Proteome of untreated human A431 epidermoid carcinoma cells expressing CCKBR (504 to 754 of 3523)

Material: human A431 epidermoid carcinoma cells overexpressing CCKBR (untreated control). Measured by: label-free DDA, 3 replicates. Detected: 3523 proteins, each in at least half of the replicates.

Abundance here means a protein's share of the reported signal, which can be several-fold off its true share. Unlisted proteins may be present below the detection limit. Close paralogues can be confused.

Gene,Protein id,Name,Abundance (ppm)
EHD4,Q9H223,EH domain-containing protein 4,390
CAPN2,P17655,Calpain-2 catalytic subunit,390
SF3B1,O75533,Splicing factor 3B subunit 1,390
MACF1,Q9UPN3,"Microtubule-actin cross-linking factor 1, isoforms 1/2/3/4/5",390
ARF1/ARF3,P84077,ADP-ribosylation factor 1,390
RPS10,P46783,Small ribosomal subunit protein eS10,390
ABCF1,Q8NE71,ATP-binding cassette sub-family F member 1,390
VPS35,Q96QK1,Vacuolar protein sorting-associated protein 35,380
HNRNPUL1,Q9BUJ2,Heterogeneous nuclear ribonucleoprotein U-like protein 1,380
CD2AP,Q9Y5K6,CD2-associated protein,380
ERH,P84090,Enhancer of rudimentary homolog,380
NDUFV1,P49821,"NADH dehydrogenase [ubiquinone] flavoprotein 1, mitochondrial",380
HUWE1,Q7Z6Z7,E3 ubiquitin-protein ligase HUWE1,380
H1-3,P16402,Histone H1.3,380
EIF3H,O15372,Eukaryotic translation initiation factor 3 subunit H,380
ADH5,P11766,Alcohol dehydrogenase class-3,380
PAK2,Q13177,Serine/threonine-protein kinase PAK 2,380
SSRP1,Q08945,FACT complex subunit SSRP1,380
CAST,P20810,Calpastatin,370
PPP2CB/PPP2CA,P62714,Serine/threonine-protein phosphatase 2A catalytic subunit beta isoform,370
QARS1,P47897,Glutamine--tRNA ligase,370
PPM1G,O15355,Protein phosphatase 1G,370
GLO1,Q04760,Lactoylglutathione lyase,370
CSNK2A1/CSNK2A3,P68400,Casein kinase II subunit alpha,370
HNRNPH3,P31942,Heterogeneous nuclear ribonucleoprotein H3,370
ECHS1,P30084,"Enoyl-CoA hydratase, mitochondrial",370
MAPK1,P28482,Mitogen-activated protein kinase 1,370
COPB1,P53618,Coatomer subunit beta,370
TTLL12,Q14166,Tubulin--tyrosine ligase-like protein 12,370
ERP29,P30040,Endoplasmic reticulum resident protein 29,370
ARCN1,P48444,Coatomer subunit delta,360
TRIM25,Q14258,E3 ubiquitin/ISG15 ligase TRIM25,360
USP7,Q93009,Ubiquitin carboxyl-terminal hydrolase 7,360
EIF5B,O60841,Eukaryotic translation initiation factor 5B,360
CACYBP,Q9HB71,Calcyclin-binding protein,360
DEK,P35659,Protein DEK,360
PDCD6IP,Q8WUM4,Programmed cell death 6-interacting protein,360
ASNS,P08243,Asparagine synthetase [glutamine-hydrolyzing],360
HNRNPDL,O14979,Heterogeneous nuclear ribonucleoprotein D-like,360
RPS26/RPS26P11,P62854,Small ribosomal subunit protein eS26,350
AP2B1,P63010,AP-2 complex subunit beta,350
PSMD11,O00231,26S proteasome non-ATPase regulatory subunit 11,350
CAND1,Q86VP6,Cullin-associated NEDD8-dissociated protein 1,350
ATXN2L,Q8WWM7,Ataxin-2-like protein,350
UMPS,P11172,Uridine 5'-monophosphate synthase,350
H2BC21/H2BC3/H2BC17/…,Q16778,Histone H2B type 2-E,350
PSMD13,Q9UNM6,26S proteasome non-ATPase regulatory subunit 13,350
HSD17B10,Q99714,3-hydroxyacyl-CoA dehydrogenase type-2,350
GCN1,Q92616,Stalled ribosome sensor GCN1,350
RECQL,P46063,ATP-dependent DNA helicase Q1,350
RRM1,P23921,Ribonucleoside-diphosphate reductase large subunit,350
CTNNB1,P35222,Catenin beta-1,350
YWHAH,Q04917,14-3-3 protein eta,350
TMPO,P42166,"Lamina-associated polypeptide 2, isoform alpha",340
COTL1,Q14019,Coactosin-like protein,340
FUBP3,Q96I24,Far upstream element-binding protein 3,340
GLRX3,O76003,Glutaredoxin-3,340
UBQLN1,Q9UMX0,Ubiquilin-1,340
EIF3M,Q7L2H7,Eukaryotic translation initiation factor 3 subunit M,340
HDLBP,Q00341,Vigilin,340
CAVIN1,Q6NZI2,Caveolae-associated protein 1,340
HYOU1,Q9Y4L1,Hypoxia up-regulated protein 1,340
RPL36AL,Q969Q0,Ribosomal protein eL42-like,340
NT5DC1,Q5TFE4,5'-nucleotidase domain-containing protein 1,340
SERPINB5,P36952,Serpin B5,330
PPFIA1,Q13136,Liprin-alpha-1,330
USP5,P45974,Ubiquitin carboxyl-terminal hydrolase 5,330
GFPT1,Q06210,Glutamine--fructose-6-phosphate aminotransferase [isomerizing] 1,330
BRIX1,Q8TDN6,Ribosome biogenesis protein BRX1 homolog,330
LMNB2,Q03252,Lamin-B2,330
APEX1,P27695,DNA repair nuclease/redox regulator APEX1,330
ITGB4,P16144,Integrin beta-4,330
NANS,Q9NR45,N-acetylneuraminate-9-phosphate synthase,330
CDC5L,Q99459,Cell division cycle 5-like protein,330
RCC2,Q9P258,Protein RCC2,330
LARS1,Q9P2J5,"Leucine--tRNA ligase, cytoplasmic",330
CTPS1,P17812,CTP synthase 1,330
CNN2,Q99439,Calponin-2,320
HK1,P19367,Hexokinase-1,320
SEPTIN2,Q15019,Septin-2,320
CHMP4B,Q9H444,Charged multivesicular body protein 4b,320
HNRNPAB,Q99729,Heterogeneous nuclear ribonucleoprotein A/B,320
RCC1,P18754,Regulator of chromosome condensation,320
RPN1,P04843,Dolichyl-diphosphooligosaccharide--protein glycosyltransferase subunit 1,320
API5,Q9BZZ5,Apoptosis inhibitor 5,320
ATP6V1A,P38606,V-type proton ATPase catalytic subunit A,320
FABP5,Q01469,Fatty acid-binding protein 5,320
GGCT,O75223,Gamma-glutamylcyclotransferase,320
EIF3L,Q9Y262,Eukaryotic translation initiation factor 3 subunit L,320
CLINT1,Q14677,Clathrin interactor 1,320
ALYREF,Q86V81,THO complex subunit 4,320
FARSB,Q9NSD9,Phenylalanine--tRNA ligase beta subunit,320
WARS1,P23381,"Tryptophan--tRNA ligase, cytoplasmic",320
DNAAF10,Q96MX6,Dynein axonemal assembly factor 10,320
CDK1,P06493,Cyclin-dependent kinase 1,320
SAE1,Q9UBE0,SUMO-activating enzyme subunit 1,320
PNP,P00491,Purine nucleoside phosphorylase,310
BUB3,O43684,Mitotic checkpoint protein BUB3,310
TOMM70,O94826,Mitochondrial import receptor subunit TOM70,310
DDX27,Q96GQ7,Probable ATP-dependent RNA helicase DDX27,310
PRPS1/PRPS1L1,P60891,Ribose-phosphate pyrophosphokinase 1,310
RPS15,P62841,Small ribosomal subunit protein uS19,310
SLC25A5,P05141,ADP/ATP translocase 2,300
UBAP2L,Q14157,Ubiquitin-associated protein 2-like,300
TXNRD1,Q16881,"Thioredoxin reductase 1, cytoplasmic",300
SAFB,Q15424,Scaffold attachment factor B1,300
CPOX,P36551,"Oxygen-dependent coproporphyrinogen-III oxidase, mitochondrial",300
NOP58,Q9Y2X3,Nucleolar protein 58,300
ATP5F1C,P36542,"ATP synthase F(1) complex subunit gamma, mitochondrial",300
PSME2,Q9UL46,Proteasome activator complex subunit 2,300
MYO1B,O43795,Unconventional myosin-Ib,300
CLIC4,Q9Y696,Chloride intracellular channel protein 4,300
ANXA3,P12429,Annexin A3,300
CNBP,P62633,CCHC-type zinc finger nucleic acid binding protein,290
SF3A3,Q12874,Splicing factor 3A subunit 3,290
SUPT16H,Q9Y5B9,FACT complex subunit SPT16,290
USP14,P54578,Ubiquitin carboxyl-terminal hydrolase 14,290
AK4,P27144,"Adenylate kinase 4, mitochondrial",290
ATP5PO,P48047,"ATP synthase peripheral stalk subunit OSCP, mitochondrial",290
IDH3A,P50213,"Isocitrate dehydrogenase [NAD] subunit alpha, mitochondrial",290
SRRM2,Q9UQ35,Serine/arginine repetitive matrix protein 2,290
PHF6,Q8IWS0,PHD finger protein 6,290
CCAR2,Q8N163,Cell cycle and apoptosis regulator protein 2,290
TUBB6,Q9BUF5,Tubulin beta-6 chain,290
MYBBP1A,Q9BQG0,Myb-binding protein 1A,290
DDX46,Q7L014,Probable ATP-dependent RNA helicase DDX46,290
ACAT1,P24752,"Acetyl-CoA acetyltransferase, mitochondrial",290
RRBP1,Q9P2E9,Ribosome-binding protein 1,290
TRA2B,P62995,Transformer-2 protein homolog beta,280
DBI,P07108,Acyl-CoA-binding protein,280
EIF3J,O75822,Eukaryotic translation initiation factor 3 subunit J,280
CHD4,Q14839,Chromodomain-helicase-DNA-binding protein 4,280
MAT2B,Q9NZL9,Methionine adenosyltransferase 2 subunit beta,280
ELAVL1,Q15717,ELAV-like protein 1,280
PSMB3,P49720,Proteasome subunit beta type-3,280
TJP1,Q07157,Tight junction protein 1,280
NAA15,Q9BXJ9,"N-alpha-acetyltransferase 15, NatA auxiliary subunit",280
RPL38,P63173,Large ribosomal subunit protein eL38,280
HARS1,P12081,"Histidine--tRNA ligase, cytoplasmic",280
SEPTIN7,Q16181,Septin-7,280
RAB10,P61026,Ras-related protein Rab-10,280
RRM2,P31350,Ribonucleoside-diphosphate reductase subunit M2,280
GTF2I,P78347,General transcription factor II-I,270
PRDX4,Q13162,Peroxiredoxin-4,270
UBA2,Q9UBT2,SUMO-activating enzyme subunit 2,270
EWSR1,Q01844,RNA-binding protein EWS,270
TOMM34,Q15785,Mitochondrial import receptor subunit TOM34,270
SMS,P52788,Spermine synthase,270
BCCIP,Q9P287,BRCA2 and CDKN1A-interacting protein,270
PSMA3,P25788,Proteasome subunit alpha type-3,270
CRKL,P46109,Crk-like protein,270
XRN2,Q9H0D6,5'-3' exoribonuclease 2,270
UBE2V1,Q13404,Ubiquitin-conjugating enzyme E2 variant 1,270
ANXA8,P13928,Annexin A8,270
GSR,P00390,"Glutathione reductase, mitochondrial",270
HMGB2,P26583,High mobility group protein B2,270
STMN1,P16949,Stathmin,270
GNB2,P62879,Guanine nucleotide-binding protein G(I)/G(S)/G(T) subunit beta-2,270
SERPINB6,P35237,Serpin B6,270
AP2A1,O95782,AP-2 complex subunit alpha-1,270
ADA,P00813,Adenosine deaminase,270
CSNK2B,P67870,Casein kinase II subunit beta,270
ANXA11,P50995,Annexin A11,270
SMC4,Q9NTJ3,Structural maintenance of chromosomes protein 4,260
RTRAF,Q9Y224,"RNA transcription, translation and transport factor protein",260
NOP56,O00567,Nucleolar protein 56,260
CDV3,Q9UKY7,Protein CDV3 homolog,260
PSME3,P61289,Proteasome activator complex subunit 3,260
EIF3G,O75821,Eukaryotic translation initiation factor 3 subunit G,260
GRHPR,Q9UBQ7,Glyoxylate reductase/hydroxypyruvate reductase,260
LARP1,Q6PKG0,La-related protein 1,260
LUC7L2,Q9Y383,Putative RNA-binding protein Luc7-like 2,260
VARS1,P26640,Valine--tRNA ligase,260
AIFM1,O95831,"Apoptosis-inducing factor 1, mitochondrial",260
PKP3,Q9Y446,Plakophilin-3,260
KRT1,P04264,"Keratin, type II cytoskeletal 1",260
ANXA4,P09525,Annexin A4,260
GRPEL1,Q9HAV7,"GrpE protein homolog 1, mitochondrial",260
LRRC59,Q96AG4,Leucine-rich repeat-containing protein 59,260
KRT13,P13646,"Keratin, type I cytoskeletal 13",250
METAP2,P50579,Methionine aminopeptidase 2,250
UGP2,Q16851,UTP--glucose-1-phosphate uridylyltransferase,250
G3BP2,Q9UN86,Ras GTPase-activating protein-binding protein 2,250
SRRT,Q9BXP5,Serrate RNA effector molecule homolog,250
KIF5B,P33176,Kinesin-1 heavy chain,250
ESD,P10768,S-formylglutathione hydrolase,250
PYGL,P06737,"Glycogen phosphorylase, liver form",250
EIF4G2,P78344,Eukaryotic translation initiation factor 4 gamma 2,250
SRP14,P37108,Signal recognition particle 14 kDa protein,250
IDH2,P48735,"Isocitrate dehydrogenase [NADP], mitochondrial",250
DDX6,P26196,Probable ATP-dependent RNA helicase DDX6,250
KRT10,P13645,"Keratin, type I cytoskeletal 10",250
SKP1,P63208,S-phase kinase-associated protein 1,250
MOV10,Q9HCE1,Helicase MOV-10,250
NAT10,Q9H0A0,RNA cytidine acetyltransferase,250
RHOC,P08134,Rho-related GTP-binding protein RhoC,240
TXLNA,P40222,Alpha-taxilin,240
CAPN1,P07384,Calpain-1 catalytic subunit,240
B2M,P61769,Beta-2-microglobulin,240
AIMP1,Q12904,Aminoacyl tRNA synthase complex-interacting multifunctional protein 1,240
VAPA,Q9P0L0,Vesicle-associated membrane protein-associated protein A,240
PSMD3,O43242,26S proteasome non-ATPase regulatory subunit 3,240
THOP1,P52888,Thimet oligopeptidase,240
SRSF2/SRSF8,Q01130,Serine/arginine-rich splicing factor 2,240
TCERG1,O14776,Transcription elongation regulator 1,240
ERP44,Q9BS26,Endoplasmic reticulum resident protein 44,240
DNAJB1,P25685,DnaJ homolog subfamily B member 1,240
EIF3K,Q9UBQ5,Eukaryotic translation initiation factor 3 subunit K,240
RPS23,P62266,Small ribosomal subunit protein uS12,240
NSFL1C,Q9UNZ2,NSFL1 cofactor p47,240
TCEA1,P23193,Transcription elongation factor A protein 1,240
RAP1A,P62834,Ras-related protein Rap-1A,240
CALB2,P22676,Calretinin,240
PSMD6,Q15008,26S proteasome non-ATPase regulatory subunit 6,240
H2AZ2/H2AZ1,Q71UI9,Histone H2A.V,230
BANF1,O75531,Barrier-to-autointegration factor,230
PGLS,O95336,6-phosphogluconolactonase,230
DDAH1,O94760,"N(G),N(G)-dimethylarginine dimethylaminohydrolase 1",230
SMC1A,Q14683,Structural maintenance of chromosomes protein 1A,230
NDUFS1,P28331,"NADH-ubiquinone oxidoreductase 75 kDa subunit, mitochondrial",230
SMC3,Q9UQE7,Structural maintenance of chromosomes protein 3,230
AHCYL1,O43865,S-adenosylhomocysteine hydrolase-like protein 1,230
MSH2,P43246,DNA mismatch repair protein Msh2,230
DNM2,P50570,Dynamin-2,230
S100A16,Q96FQ6,Protein S100-A16,230
GSS,P48637,Glutathione synthetase,230
XPO5,Q9HAV4,Exportin-5,230
RBM12,Q9NTZ6,RNA-binding protein 12,230
TSN,Q15631,Translin,230
CARS1,P49589,"Cysteine--tRNA ligase, cytoplasmic",230
KRT81/KRT86/KRT83,Q14533,"Keratin, type II cuticular Hb1",230
FKBP1A,P62942,Peptidyl-prolyl cis-trans isomerase FKBP1A,230
FHL2,Q14192,Four and a half LIM domains protein 2,220
VASP,P50552,Vasodilator-stimulated phosphoprotein,220
JPT1,Q9UK76,Jupiter microtubule associated homolog 1,220
HLA-C,P10321,"HLA class I histocompatibility antigen, C alpha chain",220
SMC2,O95347,Structural maintenance of chromosomes protein 2,220
U2AF1,Q01081,Splicing factor U2AF 35 kDa subunit,220
RHOG,P84095,Rho-related GTP-binding protein RhoG,220
FXR1,P51114,RNA-binding protein FXR1,220
HNRNPUL2,Q1KMD3,Heterogeneous nuclear ribonucleoprotein U-like protein 2,220
LGALS3,P17931,Galectin-3,220
HAT1,O14929,Histone acetyltransferase type B catalytic subunit,220
PSIP1,O75475,PC4 and SFRS1-interacting protein,220
ZYX,Q15942,Zyxin,220
NMT1,P30419,Glycylpeptide N-tetradecanoyltransferase 1,220
PAFAH1B1,P43034,Platelet-activating factor acetylhydrolase IB subunit beta,220
SUB1,P53999,Activated RNA polymerase II transcriptional coactivator p15,220
PNPT1,Q8TCS8,"Polyribonucleotide nucleotidyltransferase 1, mitochondrial",220
SRSF7,Q16629,Serine/arginine-rich splicing factor 7,220
AKR1B1,P15121,Aldo-keto reductase family 1 member B1,220